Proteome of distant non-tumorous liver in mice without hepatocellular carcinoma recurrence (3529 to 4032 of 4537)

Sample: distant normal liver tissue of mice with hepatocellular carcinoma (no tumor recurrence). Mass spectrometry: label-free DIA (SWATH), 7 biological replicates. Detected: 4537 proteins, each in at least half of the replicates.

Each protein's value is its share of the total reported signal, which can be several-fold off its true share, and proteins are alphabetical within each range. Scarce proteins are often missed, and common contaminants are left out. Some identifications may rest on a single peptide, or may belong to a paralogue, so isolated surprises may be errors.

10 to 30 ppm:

  Aak1
  Abhd16a
  Acap2
  Add2
  Agfg1
  Agfg2
  Agmo
  AI182371
  Aifm2
  Ak1
  Akap8
  Alg14
  Alg3
  Alox5ap
  Amdhd2
  Ank2
  Ankrd28
  Apc
  Apcs
  Appl2
  Arhgap12
  Armt1
  Arvcf
  Asap1
  Ascc3
  Asns
  Atp5if1
  B3gat3
  B4galnt1
  Bag5
  Basp1
  BC004004
  Bcas2
  Bckdk
  Bco2
  Birc6
  Bnip3l
  Brcc3
  Brd4
  Bri3bp
  C030006K11Rik
  C1rl
  Capg
  Casp1
  Ccdc43
  Cd44
  Cd5l
  Cd82
  Cd99
  Cdc73
  Cdk14
  Cdk2
  Cdk5
  Cdkn1b
  Cdkn2aip
  Cdkn2c
  Ceacam1
  Cebpa
  Cert1
  Cetn2
  Cggbp1
  Chchd1
  Chtop
  Chuk
  Ciao1
  Ciao2a
  Cirbp
  Clasp2
  Clptm1l
  Cnn2
  Cnot9
  Cnp
  Cog6
  Commd1
  Comp
  Cpsf7
  Ctnnbl1
  Cux1
  Cyb5r1
  Cyp2j6
  D17h6s53e
  Dars2
  Dcaf8
  Dctn4
  Ddhd2
  Dennd4c
  Desi1
  Dhrs13
  Dlgap4
  Dnph1
  Dym
  Dynlt1
  Ears2
  Efnb1
  Eif2b2
  Eif2s3y
  Eif4g3
  Elac2
  Emc3
  Epm2a
  Errfi1
  Exoc1
  Exosc6
  Exosc9
  F11
  F13b
  F9
  Fabp7
  Fadd
  Fam98a
  Fcho2
  Fcsk
  Fhit
  Fxr2
  Gabpa
  Galnt2
  Gbp6
  Ghdc
  Ghr
  Gimap1
  Golga4
  Golga5
  Gp1ba
  Gpat4
  Gpr180
  Gpr182
  Grk2
  Grwd1
  Gsk3a
  Gtf2a2
  H2-Ab1
  H2-DMb1
  Hck
  Hdac6
  Herpud1
  Hfe
  Hgfac
  Hnf4a
  Hnrnph3
  Htatsf1
  Icam2
  Ighv1-82
  Ighv14-2
  Igkv6-13
  Ikbkb
  Ilkap
  Inpp5d
  Ints11
  IntS13
  Ipo9
  Iqsec1
  Irf4
  Irgm2
  Irgq
  Itprid2
  K7T9K9
  Kcnn4
  Keap1
  Kif1b
  Kpna6
  Krtcap2
  Kti12
  Larp1b
  Larp7
  Lemd2
  Lipe
  Lrrc57
  Luc7l3
  Map7
  Map7d1
  Mapkapk2
  Marchf6
  Mark3
  Mblac2
  Mcrip2
  Mettl13
  Mgmt
  Mif4gd
  Mocs3
  Mprip
  Mrpl14
  Mrpl15
  Mrpl20
  Msrb2
  mt-Co3
  Mtnd5
  Myh14
  Naa16
  Naa30
  Ncbp2
  Ncbp2as2
  Ncbp3
  Ndrg1
  Necap2
  Nectin1
  Nek7
  Nenf
  Neurl1
  Nfix
  Nipsnap2
  Nnmt
  Nop2
  Nrbp2
  Nudt16
  Nup133
  Nup153
  Nup214
  Nup88
  Oard1
  Or6n2
  Osbpl11
  Osbpl9
  Pakap
  Pald1
  Pard3
  Parp4
  Paxbp1
  Pcnt
  Pdcl
  Pdgfb
  Pds5a
  Pdzd11
  Pecam1
  Pex2
  Pex7
  Phf20l1
  Phgdh
  Phka2
  Phlda1
  Pik3c2a
  Pip4k2a
  Pip4k2b
  Pkn1
  Pld4
  Plekho2
  Plrg1
  Pltp
  Poglut3
  Polr2a
  Polr2c
  Ppfibp2
  Ppie
  Ppih
  Ppm1l
  Ppp1r3b
  Ppp1r8
  Ppp2r1b
  Ppp3r1
  Ppp4r1
  Ppp4r3a
  Prpf4
  Psmg1
  Psmg2
  Ptgis
  Ptpn1
  Ptpn23
  Pusl1
  Pyroxd2
  Q9D9H8 – Mitochondrial protein C2orf69 homolog
  Rab22a
  Rab27b
  Rabep1
  Rabep2
  Rabgap1
  Rabl6
  Ranbp10
  Rapgef4
  Rasip1
  Raver1
  Rbm22
  Rbm26
  Rcn3
  Relch
  Reps1
  Retreg3
  Rnf14
  Rnf141
  Rnmt
  Rock2
  Rpa1
  Rpa2
  Rpl37a
  Rps6ka2
  Rrp1
  Rtf1
  Rwdd4
  Sart1
  Saysd1
  Sbf1
  Sdc4
  Sdf2
  Sdhaf2
  Sdhaf4
  Sema4g
  Serhl
  Serpinb1a
  Sfxn3
  Sh3bgrl2
  Sh3bp1
  Sh3glb2
  Siae
  Slc12a7
  Slc23a1
  Slc30a1
  Slc30a9
  Slc35a1
  Slc35b2
  Slc38a10
  Smarca5
  Smpd1
  Smyd5
  Snapin
  Snrnp40
  Snx4
  Sptlc2
  Srsf11
  Stam
  Stat2
  Strn3
  Stx16
  Sumf2
  Sun2
  Supt5h
  Sympk
  Synj1
  Tax1bp3
  Tbc1d13
  Tcf25
  Tcof1
  Tdrd3
  Tex10
  Thumpd3
  Timm10b
  Tjp3
  Tlcd4
  Tmed1
  Tmlhe
  Tmtc3
  Tns3
  Tom1l2
  Tor1a
  Tor1b
  Trim21
  Trir
  Trmt10c
  Trmt2a
  Tsc22d1
  Ttc1
  Ttc4
  Ttc7a
  Txlna
  Txlng
  Ubap2
  Ube2a
  Ube2o
  Ube3c
  Ubxn7
  Uckl1
  Uevld
  Unc45a
  Upf3b
  Use1
  Vasp
  Vps11
  Vps13d
  Wdr26
  Wdr33
  Xrn1
  Xrn2
  Yod1
  Ythdf1
  Zc2hc1c
  Zc3h14
  Zcchc24
  Zfand6
  Znfx1
  Znrf2
  Zzef1

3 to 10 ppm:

  Acat2
  Adprh
  Aftph
  Alg9
  Arfgef2
  Arhgap35
  Atp7b
  Atpaf2
  B4gat1
  Bysl
  Camk2d
  Clec2d
  Coq5
  Cracr2b
  Crp
  Csrp1
  Cst3
  Ctdp1
  Dmxl1
  Dnlz
  Eef1akmt1
  Eif2d
  Eif4e2
  Engase
  Epm2aip1
  Etfbkmt
  Fcgrt
  Fen1
  Fgl1
  Fhod1
  Fmnl1
  Fnbp1
  Gabarapl2
  Gatad2a
  Gcc1
  Gja4
  Gmpr2
  Gucy1b1
  Hk3
  Hook2
  Hspa12a
  Igf2r
  Igkv10-96
  Immp2l
  Ipo11
  Itgb4
  Kif2a
  Klc1
  Lmo7
  Ltf
  Meak7
  Mecp2
  Mlkl
  Morf4l1
  Msrb1
  Mtm1
  Mtpap
  Naa12
  Ncoa5
  Nhsl3
  Niban2
  Nufip2
  Nup107
  Nup50
  Nup62
  Patj
  Pdlim7
  Pes1
  Plekhf2
  Polr2h
  Postn
  Ppp2r2d
  Prune1
  Ptpmt1
  Qrich1
  Rab11a
  Rasl2-9
  Rbbp6
  Rbm4
  Rbm7
  Rdh12
  Reps2
  Rft1
  Riox2
  Rpap3
  Safb2
  Scaf11
  Sdhc
  Sec11c
  Seh1l
  Selenos
  Serpina10
  Sipa1
  Skap2
  Slain2
  Slc1a2
  Slc44a2
  Smad5
  Smim12
  Spout1
  Srpk2
  Srrm4
  Ssr2
  St6gal1
  Stard7
  Stra6l
  Sult5a1
  Tcea3
  Tmem141
  Tmem245
  Tmem260
  Togaram1
  Triobp
  Trip10
  Trip11
  Ttc39b
  Uqcc5
  Wapl
  Wdr5
  Wdr91
  Wipf1
  Xab2
  Zbtb20
  Zfyve21
  Znf326
  Znf622